# apoa4b.3 (Apolipoprotein A-IV b, tandem duplicate 2), Danio rerio

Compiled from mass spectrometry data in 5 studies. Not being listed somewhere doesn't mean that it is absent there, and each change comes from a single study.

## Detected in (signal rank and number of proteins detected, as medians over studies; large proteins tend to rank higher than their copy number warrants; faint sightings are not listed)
- larval trunk — #480 of 5700 (1 study)
- atrium — #1100 of 5300 (1 study)
- embryo — #660 of 1500 (1 study)
- liver — #1300 of 5200 (1 study)
- ventricle — #1400 of 5000 (1 study)
- endothelial cells — #1300 of 2000 (1 study)